## Drosophila melanogaster zuc (Mitochondrial cardiolipin hydrolase) [Q9VKD7]

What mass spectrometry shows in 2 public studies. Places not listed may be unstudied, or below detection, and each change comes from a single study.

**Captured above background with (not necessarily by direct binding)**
- Zuc IP vs OreR control IP — immunoprecipitates from DTME-crosslinked ovaries of Drosophila melanogaster — quantified only in Zuc IP (n=3)
- Zucchini-TurboID pull-down vs NES-TurboID control — ovaries of transgenic Drosophila melanogaster expressing TurboID fusions — quantified only in Zuc bait (n=6)
- Zucchini-TurboID pull-down vs Tom20-TurboID pull-down — ovaries of transgenic Drosophila melanogaster expressing TurboID fusions — 40x (n=3)